== 2-Hydroxyquinoline ==

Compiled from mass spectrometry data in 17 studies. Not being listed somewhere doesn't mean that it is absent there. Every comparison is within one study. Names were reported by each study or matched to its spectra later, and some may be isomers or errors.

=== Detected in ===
blood plasma (Mus musculus); 2 studies
blood serum (Mus musculus); 2 studies
feces (Mus musculus); 2 studies
cecal contents (Mus musculus); 2 studies
pancreas (Homo sapiens); 1 study
blood serum (Homo sapiens); 1 study
blood plasma (Homo sapiens); 1 study
jejunum lumen (Homo sapiens); 1 study
intestinal lumen (Homo sapiens); 1 study
stool (Homo sapiens); 1 study
A549 cells (Homo sapiens); 1 study
A549 cells (Homo sapiens with Rickettsia parkeri); 1 study
urine (Homo sapiens); 1 study
cecal contents (Mus musculus with Eggerthella lenta); 1 study
large intestine contents (Mus musculus); 1 study
large intestine contents (Mus musculus with Eggerthella lenta); 1 study
small intestine contents (Mus musculus); 1 study
small intestine contents (Mus musculus with Eggerthella lenta); 1 study
stomach contents (Mus musculus); 1 study
distal small intestine contents (Mus musculus); 1 study
colon contents (Mus musculus); 1 study
amniotic fluid (Rattus norvegicus); 1 study
cerebrospinal fluid (Rattus norvegicus); 1 study
blood plasma (Rattus norvegicus); 1 study

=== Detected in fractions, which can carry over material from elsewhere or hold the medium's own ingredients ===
cultured cells, culture medium (Eggerthella lenta); 1 study

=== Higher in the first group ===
plasma of fasted young adult female mice of the Snell line; Snell dwarf vs normal: 1.8-fold (n=8)
plasma of fasted young adult male mice of the global GHR knockout line; GHR knockout vs wild type: quantified only in M GHRKO (n=6)
plasma of fasted young adult male mice of the liver GHR knockout line; liver-specific GHR knockout vs Cre-negative control: 2.2-fold (n=6)
plasma of fasted young adult male mice of the Snell line; Snell dwarf vs normal: 4.6-fold (n=6)
feces of adult male C57BL/6J mice; conventionally raised vs germ-free: 33-fold (n=9)

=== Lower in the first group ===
luminal contents of the cecum of C57BL/6 mice; amoxicillin vs vehicle: 19-fold (n=6)
luminal contents of the colon of C57BL/6 mice; amoxicillin vs vehicle: 6.6-fold (n=5)
luminal contents of the distal small intestine of C57BL/6 mice; amoxicillin vs vehicle: 1.7-fold (n=6)